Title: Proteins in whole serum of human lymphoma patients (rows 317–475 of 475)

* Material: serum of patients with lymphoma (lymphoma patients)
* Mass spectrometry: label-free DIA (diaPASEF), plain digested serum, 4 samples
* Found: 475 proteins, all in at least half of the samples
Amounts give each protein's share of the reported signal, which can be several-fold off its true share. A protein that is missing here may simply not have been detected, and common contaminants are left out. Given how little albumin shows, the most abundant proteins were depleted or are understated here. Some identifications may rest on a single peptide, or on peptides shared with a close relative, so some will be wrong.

rank,gene,name,share (ppm),found in
317,TIMP2,Metalloproteinase inhibitor 2,48,4/4
318,IGHV3-43,Immunoglobulin heavy variable 3-43,47,4/4
319,MYH9,Myosin-9,46,2/4
320,IGKV6-21,Immunoglobulin kappa variable 6-21,46,3/4
321,IGLV5-37,Immunoglobulin lambda variable 5-37,45,3/4
322,PI16,Peptidase inhibitor 16,44,4/4
323,MASP2,Mannan-binding lectin serine protease 2,44,4/4
324,ANPEP,Aminopeptidase N,44,4/4
325,RNASE1,Ribonuclease pancreatic,43,4/4
326,COL6A3,Collagen alpha-3(VI) chain,43,3/4
327,IGLV3-12,Immunoglobulin lambda variable 3-12,43,3/4
328,ATP6V0D1,V-type proton ATPase subunit d 1,42,3/4
329,ACTA2/ACTG2,"Actin, aortic smooth muscle",42,3/4
330,H1-5,Histone H1.5,41,4/4
331,IGKV2-24,Immunoglobulin kappa variable 2-24,40,4/4
332,OLFM1,Noelin,40,4/4
333,ADGRG6,Adhesion G-protein coupled receptor G6,40,4/4
334,TUBB4B,Tubulin beta-4B chain,40,2/4
335,CETP,Cholesteryl ester transfer protein,40,4/4
336,CD163,Scavenger receptor cysteine-rich type 1 protein M130,40,4/4
337,COMP,Cartilage oligomeric matrix protein,40,4/4
338,VASN,Vasorin,39,4/4
339,ABI3BP,Target of Nesh-SH3,39,4/4
340,H2AZ1/H2AZ2,Histone H2A.Z,39,4/4
341,IGFBP5,Insulin-like growth factor-binding protein 5,38,4/4
342,NEGR1,Neuronal growth regulator 1,38,4/4
343,PTGDS,Prostaglandin-H2 D-isomerase,37,4/4
344,CPQ,Carboxypeptidase Q,37,4/4
345,VIM,Vimentin,37,4/4
346,CAMP,Cathelicidin antimicrobial peptide,36,4/4
347,MRC1,Macrophage mannose receptor 1,36,4/4
348,IGHV1-24,Immunoglobulin heavy variable 1-24,36,4/4
349,SPARCL1,SPARC-like protein 1,36,4/4
350,GP1BA,Platelet glycoprotein Ib alpha chain,36,4/4
351,DSG2,Desmoglein-2,36,4/4
352,MINPP1,Multiple inositol polyphosphate phosphatase 1,36,4/4
353,LAMP2,Lysosome-associated membrane glycoprotein 2,36,4/4
354,TNXB,Tenascin-X,36,4/4
355,IGHV4-4,Immunoglobulin heavy variable 4-4,35,3/4
356,FSTL1,Follistatin-related protein 1,35,4/4
357,CTBS,Di-N-acetylchitobiase,35,4/4
358,GLIPR2,Golgi-associated plant pathogenesis-related protein 1,35,3/4
359,PEBP4,Phosphatidylethanolamine-binding protein 4,35,4/4
360,TNC,Tenascin,35,4/4
361,B3GNT2,"N-acetyllactosaminide beta-1,3-N-acetylglucosaminyltransferase 2",35,4/4
362,PCSK9,Proprotein convertase subtilisin/kexin type 9,34,4/4
363,PON3,Serum paraoxonase/lactonase 3,34,4/4
364,TFPI,Tissue factor pathway inhibitor,34,4/4
365,LYVE1,Lymphatic vessel endothelial hyaluronic acid receptor 1,34,4/4
366,MMP2,72 kDa type IV collagenase,32,4/4
367,ADAMTS13,A disintegrin and metalloproteinase with thrombospondin motifs 13,32,4/4
368,CA1,Carbonic anhydrase 1,32,4/4
369,GKN1,Gastrokine-1,31,4/4
370,SFTPB,Pulmonary surfactant-associated protein B,31,3/4
371,IGHV1-18,Immunoglobulin heavy variable 1-18,31,4/4
372,DAG1,Dystroglycan 1,31,3/4
373,IGKV1-8/IGKV1-9,Immunoglobulin kappa variable 1-8,30,4/4
374,H1-0,Histone H1.0,30,4/4
375,ROBO4,Roundabout homolog 4,30,4/4
376,CDH13,Cadherin-13,30,4/4
377,COLEC10,Collectin-10,29,4/4
378,LILRA3,Leukocyte immunoglobulin-like receptor subfamily A member 3,29,4/4
379,IGHV2-70,Immunoglobulin heavy variable 2-70,28,2/4
380,H3-7,Histone H3-7,28,3/4
381,STAT6,Signal transducer and activator of transcription 6,28,2/4
382,IGHV1-45,Immunoglobulin heavy variable 1-45,27,4/4
383,ATP5F1B,"ATP synthase F(1) complex subunit beta, mitochondrial",27,3/4
384,HSPG2,Basement membrane-specific heparan sulfate proteoglycan core protein,27,3/4
385,LDHB,L-lactate dehydrogenase B chain,26,2/4
386,IGKV1D-16,Immunoglobulin kappa variable 1D-16,26,2/4
387,NID1,Nidogen-1,26,3/4
388,GGH,Gamma-glutamyl hydrolase,25,4/4
389,ENPP2,Autotaxin,25,4/4
390,NPC2,NPC intracellular cholesterol transporter 2,25,4/4
391,ICOSLG,ICOS ligand,25,3/4
392,PRG2,Bone marrow proteoglycan,24,3/4
393,CTSB,Cathepsin B,24,3/4
394,TPM1,Tropomyosin alpha-1 chain,24,4/4
395,LECT2,Leukocyte cell-derived chemotaxin-2,24,4/4
396,PLXDC2,Plexin domain-containing protein 2,23,4/4
397,IGHV3-20,Immunoglobulin heavy variable 3-20,23,4/4
398,IGFBP4,Insulin-like growth factor-binding protein 4,23,3/4
399,BST1,ADP-ribosyl cyclase/cyclic ADP-ribose hydrolase 2,23,4/4
400,ATP5F1A,"ATP synthase F(1) complex subunit alpha, mitochondrial",23,3/4
401,IGFBP7,Insulin-like growth factor-binding protein 7,22,4/4
402,IGHV3-38,Probable non-functional immunoglobulin heavy variable 3-38,22,2/4
403,CCL5,C-C motif chemokine 5,22,3/4
404,CYB5R3,NADH-cytochrome b5 reductase 3,21,2/4
405,VNN1,Pantetheinase,21,3/4
406,CST6,Cystatin-M,21,4/4
407,KIT,Mast/stem cell growth factor receptor Kit,21,4/4
408,CCDC126,Coiled-coil domain-containing protein 126,20,4/4
409,TREML1,Trem-like transcript 1 protein,20,3/4
410,CRTAC1,Cartilage acidic protein 1,20,2/4
411,VDAC3,Non-selective voltage-gated ion channel VDAC3,20,3/4
412,ADGRF5,Adhesion G protein-coupled receptor F5,20,4/4
413,GP5,Platelet glycoprotein V,19,4/4
414,P0DOX4,Immunoglobulin epsilon heavy chain,19,3/4
415,CACNA2D1,Voltage-dependent calcium channel subunit alpha-2/delta-1,19,3/4
416,LTF,Lactotransferrin,19,2/4
417,IL6ST,Interleukin-6 receptor subunit beta,18,4/4
418,VDAC1,Non-selective voltage-gated ion channel VDAC1,18,4/4
419,IGHV3-74,Immunoglobulin heavy variable 3-74,18,4/4
420,POSTN,Periostin,18,3/4
421,CR2,Complement receptor type 2,17,3/4
422,IGHV3-48,Immunoglobulin heavy variable 3-48,17,2/4
423,ADIPOQ,Adiponectin,17,4/4
424,MAN2A1,Alpha-mannosidase 2,17,2/4
425,FOLR3,Folate receptor gamma,17,2/4
426,MET,Hepatocyte growth factor receptor,17,3/4
427,INHBC,Inhibin beta C chain,17,3/4
428,IGLV10-54,Immunoglobulin lambda variable 10-54,16,4/4
429,CD93,Complement component C1q receptor,16,3/4
430,SOD3,Extracellular superoxide dismutase [Cu-Zn],16,4/4
431,FABP4,"Fatty acid-binding protein, adipocyte",16,2/4
432,ANTXR2,Anthrax toxin receptor 2,16,3/4
433,IGLV4-60,Immunoglobulin lambda variable 4-60,16,4/4
434,PODXL,Podocalyxin,15,4/4
435,NCAM1,Neural cell adhesion molecule 1,15,4/4
436,ADAMTSL2,ADAMTS-like protein 2,14,4/4
437,CTSS,Cathepsin S,13,2/4
438,HPSE,Heparanase,13,2/4
439,CBLN4,Cerebellin-4,13,3/4
440,HBG2,Hemoglobin subunit gamma-2,13,2/4
441,OSMR,Oncostatin-M-specific receptor subunit beta,12,4/4
442,CAT,Catalase,12,2/4
443,PRAP1,Proline-rich acidic protein 1,12,4/4
444,PPIB,Peptidyl-prolyl cis-trans isomerase B,11,3/4
445,IGF2R,Cation-independent mannose-6-phosphate receptor,10,2/4
446,S100A12,Protein S100-A12,10,2/4
447,BASP1,Brain acid soluble protein 1,10,2/4
448,SCGB3A1,Secretoglobin family 3A member 1,9.8,2/4
449,IGKJ1,Immunoglobulin kappa joining 1,9.8,4/4
450,C6orf120,UPF0669 protein C6orf120,9.6,3/4
451,SELP,P-selectin,8.8,4/4
452,MB,Myoglobin,8.6,3/4
453,CDH6,Cadherin-6,8.6,3/4
454,MEGF9,Multiple epidermal growth factor-like domains protein 9,8.2,3/4
455,RAB18,Ras-related protein Rab-18,8.1,2/4
456,UFM1,Ubiquitin-fold modifier 1,7.6,2/4
457,MFAP4,Microfibril-associated glycoprotein 4,7.5,3/4
458,PLA2G7,Platelet-activating factor acetylhydrolase,7,2/4
459,CRIP1,Cysteine-rich protein 1,6.7,3/4
460,KIAA1958,Uncharacterized protein KIAA1958,6.4,3/4
461,IGHV1-3,Immunoglobulin heavy variable 1-3,6.3,3/4
462,IGLV5-48,Probable non-functional immunoglobulin lambda variable 5-48,5.6,3/4
463,S100A9,Protein S100-A9,5.6,2/4
464,PRDX2,Peroxiredoxin-2,4.6,2/4
465,HAMP,Hepcidin,4.2,2/4
466,P4HB,Protein disulfide-isomerase,4.1,2/4
467,IGKV1D-17,Immunoglobulin kappa variable 1D-17,3.9,2/4
468,FAM3C,Protein FAM3C,3.6,2/4
469,FAH,Fumarylacetoacetase,3,2/4
470,H2AC21,Histone H2A type 2-B,2.7,2/4
471,CTSZ,Cathepsin Z,2.4,2/4
472,RPL23,Large ribosomal subunit protein uL14,2.1,2/4
473,CTRB2,Chymotrypsinogen B2,1.7,2/4
474,FGL1,Fibrinogen-like protein 1,1.3,2/4
475,FUCA1,Tissue alpha-L-fucosidase,1.2,2/4